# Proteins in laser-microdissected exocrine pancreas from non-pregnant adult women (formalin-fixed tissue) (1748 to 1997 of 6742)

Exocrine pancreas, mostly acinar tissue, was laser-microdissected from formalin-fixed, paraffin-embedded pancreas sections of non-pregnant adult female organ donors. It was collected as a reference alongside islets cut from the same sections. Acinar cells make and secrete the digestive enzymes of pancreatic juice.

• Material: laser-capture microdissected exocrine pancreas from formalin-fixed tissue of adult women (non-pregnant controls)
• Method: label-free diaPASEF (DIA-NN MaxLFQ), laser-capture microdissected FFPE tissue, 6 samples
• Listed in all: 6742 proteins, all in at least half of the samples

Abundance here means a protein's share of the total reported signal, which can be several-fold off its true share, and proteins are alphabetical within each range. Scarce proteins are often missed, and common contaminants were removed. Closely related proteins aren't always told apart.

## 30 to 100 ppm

| gene | description |
| --- | --- |
| A2M | Alpha-2-macroglobulin |
| ABCD3 | ATP-binding cassette sub-family D member 3 |
| ABHD10 | Palmitoyl-protein thioesterase ABHD10, mitochondrial |
| ABHD12 | Lysophosphatidylserine lipase ABHD12 |
| ADAM10 | Disintegrin and metalloproteinase domain-containing protein 10 |
| ADAR | Double-stranded RNA-specific adenosine deaminase |
| ADSS2 | Adenylosuccinate synthetase isozyme 2 |
| AGA | N(4)-(beta-N-acetylglucosaminyl)-L-asparaginase |
| AHCYL2 | Adenosylhomocysteinase 3 |
| ALCAM | CD166 antigen |
| ALDOB | Fructose-bisphosphate aldolase B |
| ALG9 | Alpha-1,2-mannosyltransferase ALG9 |
| ANO6 | Anoctamin-6 |
| AP1G2 | AP-1 complex subunit gamma-like 2 |
| ARHGAP17 | Rho GTPase-activating protein 17 |
| ARL3 | ADP-ribosylation factor-like protein 3 |
| ARMCX3 | Armadillo repeat-containing X-linked protein 3 |
| ASCC2 | Activating signal cointegrator 1 complex subunit 2 |
| ATG3 | Ubiquitin-like-conjugating enzyme ATG3 |
| ATP6AP1 | V-type proton ATPase subunit S1 |
| ATP6V1H | V-type proton ATPase subunit H |
| BACC1 | BPTF-associated chromatin complex component 1 |
| BGN | Biglycan |
| BNIP1 | Vesicle transport protein SEC20 |
| BRI3BP | BRI3-binding protein |
| BRIX1 | Ribosome biogenesis protein BRX1 homolog |
| BZW1 | eIF5-mimic protein 2 |
| CAB39 | Calcium-binding protein 39 |
| CACYBP | Calcyclin-binding protein |
| CAMK1D | Calcium/calmodulin-dependent protein kinase type 1D |
| CAPRIN1 | Caprin-1 |
| CAPS | Calcyphosin |
| CBS | Cystathionine beta-synthase |
| CCDC6 | Coiled-coil domain-containing protein 6 |
| CCS | Copper chaperone for superoxide dismutase |
| CD47 | Leukocyte surface antigen CD47 |
| CD9 | CD9 antigen |
| CDC5L | Cell division cycle 5-like protein |
| CDKN2C | Cyclin-dependent kinase 4 inhibitor C |
| CELF1 | CUGBP Elav-like family member 1 |
| CERS2 | Ceramide synthase 2 |
| CERS4 | Ceramide synthase 4 |
| CHMP2A | Charged multivesicular body protein 2a |
| CISD1 | CDGSH iron-sulfur domain-containing protein 1 |
| CLTB | Clathrin light chain B |
| CMA1 | Chymase |
| CNOT1 | CCR4-NOT transcription complex subunit 1 |
| COMT | Catechol O-methyltransferase |
| COPS3 | COP9 signalosome complex subunit 3 |
| COPS4 | COP9 signalosome complex subunit 4 |
| COPS7A | COP9 signalosome complex subunit 7a |
| COQ9 | Ubiquinone biosynthesis protein COQ9, mitochondrial |
| COTL1 | Coactosin-like protein |
| CSNK1A1 | Casein kinase I isoform alpha |
| CTNNA2 | Catenin alpha-2 |
| CTNNBL1 | Beta-catenin-like protein 1 |
| CUL3 | Cullin-3 |
| CYBRD1 | Plasma membrane ascorbate-dependent reductase CYBRD1 |
| CYP20A1 | Cytochrome P450 20A1 |
| DARS2 | Aspartate--tRNA ligase, mitochondrial |
| DBNL | Drebrin-like protein |
| DCDC1 | Doublecortin domain-containing protein 1 |
| DCTN4 | Dynactin subunit 4 |
| DDX19A | ATP-dependent RNA helicase DDX19A |
| DDX42 | ATP-dependent RNA helicase DDX42 |
| DENND4A | C-myc promoter-binding protein |
| DHCR7 | 7-dehydrocholesterol reductase |
| DHRS4 | Dehydrogenase/reductase SDR family member 4 |
| DIAPH1 | Protein diaphanous homolog 1 |
| DR1 | Protein Dr1 |
| DYNC1LI2 | Cytoplasmic dynein 1 light intermediate chain 2 |
| ECPAS | Proteasome adapter and scaffold protein ECM29 |
| EIF2A | Eukaryotic translation initiation factor 2A |
| EIF4EBP1 | Eukaryotic translation initiation factor 4E-binding protein 1 |
| EIF5B | Eukaryotic translation initiation factor 5B |
| EMC2 | ER membrane protein complex subunit 2 |
| EMC4 | ER membrane protein complex subunit 4 |
| ENPP1 | Ectonucleotide pyrophosphatase/phosphodiesterase family member 1 |
| EXOC3 | Exocyst complex component 3 |
| F9 | Coagulation factor IX |
| FAM114A1 | Protein NOXP20 |
| FARP1 | FERM, ARHGEF and pleckstrin domain-containing protein 1 |
| FAT3 | Protocadherin Fat 3 |
| FBLN1 | Fibulin-1 |
| FBP2 | Fructose-1,6-bisphosphatase isozyme 2 |
| FHIT | Bis(5'-adenosyl)-triphosphatase |
| GBF1 | Golgi-specific brefeldin A-resistance guanine nucleotide exchange factor 1 |
| GC | Vitamin D-binding protein |
| GGACT | Gamma-glutamylaminecyclotransferase |
| GLRX3 | Glutaredoxin-3 |
| GPD2 | Glycerol-3-phosphate dehydrogenase, mitochondrial |
| GPS1 | COP9 signalosome complex subunit 1 |
| GPX4 | Phospholipid hydroperoxide glutathione peroxidase GPX4 |
| HCFC1 | Host cell factor 1 |
| HDHD5 | Haloacid dehalogenase-like hydrolase domain-containing 5 |
| HEXA | Beta-hexosaminidase subunit alpha |
| HIP1R | Huntingtin-interacting protein 1-related protein |
| HOGA1 | 4-hydroxy-2-oxoglutarate aldolase, mitochondrial |
| HTATIP2 | Protein HTATIP2 |
| IGBP1 | Immunoglobulin-binding protein 1 |
| IGFBP2 | Insulin-like growth factor-binding protein 2 |
| IGHM | Immunoglobulin heavy constant mu |
| ITGA3 | Integrin alpha-3 |
| ITGAV | Integrin alpha-V |
| ITIH5 | Inter-alpha-trypsin inhibitor heavy chain H5 |
| JPT2 | Jupiter microtubule associated homolog 2 |
| KPNA4 | Importin subunit alpha-3 |
| LCMT1 | Leucine carboxyl methyltransferase 1 |
| LEMD2 | LEM domain-containing protein 2 |
| LMF1 | Lipase maturation factor 1 |
| LSM1 | U6 snRNA-associated Sm-like protein LSm1 |
| LSR | Lipolysis-stimulated lipoprotein receptor |
| LYPLAL1 | Lysophospholipase-like protein 1 |
| MAOB | Amine oxidase [flavin-containing] B |
| MAPK3 | Mitogen-activated protein kinase 3 |
| METAP2 | Methionine aminopeptidase 2 |
| MFSD10 | Major facilitator superfamily domain-containing protein 10 |
| MGST3 | Glutathione S-transferase 3, mitochondrial |
| MMAB | Corrinoid adenosyltransferase MMAB |
| MOCS2 | Molybdopterin synthase sulfur carrier subunit |
| MON2 | Protein MON2 homolog |
| MRI1 | Methylthioribose-1-phosphate isomerase |
| MRPS2 | Small ribosomal subunit protein uS2m |
| MRPS23 | Small ribosomal subunit protein mS23 |
| MT-ND2 | NADH-ubiquinone oxidoreductase chain 2 |
| MUC1 | Mucin-1 |
| MYBBP1A | Myb-binding protein 1A |
| MYEF2 | Myelin expression factor 2 |
| MYH1 | Myosin-1 |
| NARS2 | Asparaginyl-tRNA synthetase |
| NAT10 | RNA cytidine acetyltransferase |
| NAXD | ATP-dependent (S)-NAD(P)H-hydrate dehydratase |
| NCKAP1 | Nck-associated protein 1 |
| NDRG1 | Protein NDRG1 |
| NDRG2 | Protein NDRG2 |
| NDUFA2 | NADH dehydrogenase [ubiquinone] 1 alpha subcomplex subunit 2 |
| NDUFA7 | NADH dehydrogenase [ubiquinone] 1 alpha subcomplex subunit 7 |
| NDUFB1 | NADH dehydrogenase [ubiquinone] 1 beta subcomplex subunit 1 |
| NECAP1 | Adaptin ear-binding coat-associated protein 1 |
| NECTIN2 | Nectin-2 |
| NEDD4L | E3 ubiquitin-protein ligase NEDD4-like |
| NIF3L1 | NIF3-like protein 1 |
| NRCAM | Neuronal cell adhesion molecule |
| NTPCR | Cancer-related nucleoside-triphosphatase |
| NUDT19 | Acyl-coenzyme A diphosphatase NUDT19 |
| NUP155 | Nuclear pore complex protein Nup155 |
| NUP214 | Nuclear pore complex protein Nup214 |
| PAPSS1 | Bifunctional 3'-phosphoadenosine 5'-phosphosulfate synthase 1 |
| PAPSS2 | Bifunctional 3'-phosphoadenosine 5'-phosphosulfate synthase 2 |
| PCYT1A | Choline-phosphate cytidylyltransferase A |
| PFDN1 | Prefoldin subunit 1 |
| PHPT1 | 14 kDa phosphohistidine phosphatase |
| PIK3AP1 | Phosphoinositide 3-kinase adapter protein 1 |
| PKP2 | Plakophilin-2 |
| PLAA | Phospholipase A-2-activating protein |
| PLD3 | 5'-3' exonuclease PLD3 |
| PLTP | Phospholipid transfer protein |
| PML | Protein PML |
| PNPT1 | Polyribonucleotide nucleotidyltransferase 1, mitochondrial |
| POLDIP2 | Polymerase delta-interacting protein 2 |
| POLR1C | DNA-directed RNA polymerases I and III subunit RPAC1 |
| POLR2B | DNA-directed RNA polymerase II subunit RPB2 |
| PPAT | Amidophosphoribosyltransferase |
| PPM1A | Protein phosphatase 1A |
| PPP2R2A | Serine/threonine-protein phosphatase 2A 55 kDa regulatory subunit B alpha isoform |
| PPP6C | Serine/threonine-protein phosphatase 6 catalytic subunit |
| PRKAR1A | cAMP-dependent protein kinase type I-alpha regulatory subunit |
| PRPF40A | Pre-mRNA-processing factor 40 homolog A |
| PRPF6 | Pre-mRNA-processing factor 6 |
| PSMB8 | Proteasome subunit beta type-8 |
| PSMD4 | 26S proteasome non-ATPase regulatory subunit 4 |
| PSMF1 | Proteasome inhibitor PI31 subunit |
| PTGR1 | Prostaglandin reductase 1 |
| PTPN23 | Tyrosine-protein phosphatase non-receptor type 23 |
| PTPN6 | Tyrosine-protein phosphatase non-receptor type 6 |
| QSOX2 | Sulfhydryl oxidase 2 |
| RAB4A | Ras-related protein Rab-4A |
| RAB8A | Ras-related protein Rab-8A |
| RAD50 | DNA repair protein RAD50 |
| RBM4 | RNA-binding protein 4 |
| RBM8A | RNA-binding protein 8A |
| REG3A | Regenerating islet-derived protein 3-alpha |
| RETREG3 | Reticulophagy regulator 3 |
| RFT1 | Man(5)GlcNAc(2)-PP-dolichol translocation protein RFT1 |
| RHEB | GTP-binding protein Rheb |
| RNPS1 | RNA-binding protein with serine-rich domain 1 |
| ROCK2 | Rho-associated protein kinase 2 |
| RPIA | Ribose-5-phosphate isomerase |
| RPS15 | Small ribosomal subunit protein uS19 |
| RPS6KA3 | Ribosomal protein S6 kinase alpha-3 |
| RRP12 | RRP12-like protein |
| S100A13 | Protein S100-A13 |
| SAFB2 | Scaffold attachment factor B2 |
| SCAMP3 | Secretory carrier-associated membrane protein 3 |
| SELENOT | Thioredoxin reductase-like selenoprotein T |
| SF3A3 | Splicing factor 3A subunit 3 |
| SLC30A7 | Zinc transporter 7 |
| SLC33A1 | Acetyl-coenzyme A transporter 1 |
| SLC39A14 | Metal cation symporter ZIP14 |
| SLC3A2 | Amino acid transporter heavy chain SLC3A2 |
| SMARCC2 | SWI/SNF complex subunit SMARCC2 |
| SNX1 | Sorting nexin-1 |
| SNX9 | Sorting nexin-9 |
| STAMBP | STAM-binding protein |
| STAT1 | Signal transducer and activator of transcription 1-alpha/beta |
| STAT3 | Signal transducer and activator of transcription 3 |
| STX5 | Syntaxin-5 |
| STXBP1 | Syntaxin-binding protein 1 |
| STXBP6 | Syntaxin-binding protein 6 |
| SUN2 | SUN domain-containing protein 2 |
| SYNJ2BP | Synaptojanin-2-binding protein |
| SYT7 | Synaptotagmin-7 |
| SYVN1 | E3 ubiquitin-protein ligase synoviolin |
| TAGLN | Transgelin |
| TAX1BP3 | Tax1-binding protein 3 |
| TBC1D15 | TBC1 domain family member 15 |
| THRAP3 | Thyroid hormone receptor-associated protein 3 |
| THY1 | Thy-1 membrane glycoprotein |
| THYN1 | Thymocyte nuclear protein 1 |
| TIMM50 | Mitochondrial import inner membrane translocase subunit TIM50 |
| TK2 | Thymidine kinase 2, mitochondrial |
| TMA7 | Translation machinery-associated protein 7 |
| TMEM126A | Transmembrane protein 126A |
| TMEM192 | Transmembrane protein 192 |
| TMEM30A | Cell cycle control protein 50A |
| TOMM70 | Mitochondrial import receptor subunit TOM70 |
| TOP1 | DNA topoisomerase 1 |
| TPR | Nucleoprotein TPR |
| TSNAX | Translin-associated protein X |
| TTC1 | Tetratricopeptide repeat protein 1 |
| TUBG1 | Tubulin gamma-1 chain |
| TVP23B | Golgi apparatus membrane protein TVP23 homolog B |
| TXNRD2 | Thioredoxin reductase 2, mitochondrial |
| TYMP | Thymidine phosphorylase |
| UBA2 | SUMO-activating enzyme subunit 2 |
| UBA3 | NEDD8-activating enzyme E1 catalytic subunit |
| UBAP2L | Ubiquitin-associated protein 2-like |
| UBE2R2 | Ubiquitin-conjugating enzyme E2 R2 |
| UBLCP1 | Ubiquitin-like domain-containing CTD phosphatase 1 |
| UBR4 | E3 ubiquitin-protein ligase UBR4 |
| UCHL5 | Ubiquitin carboxyl-terminal hydrolase isozyme L5 |
| UFD1 | Ubiquitin recognition factor in ER-associated degradation protein 1 |
| UNC45A | Protein unc-45 homolog A |
| USP9X | Ubiquitin carboxyl-terminal hydrolase 9X |
| VAMP2 | Vesicle-associated membrane protein 2 |
| VBP1 | Prefoldin subunit 3 |
| VTA1 | Vacuolar protein sorting-associated protein VTA1 homolog |
| WDR82 | WD repeat-containing protein 82 |
| XRN2 | 5'-3' exoribonuclease 2 |
| ZYX | Zyxin |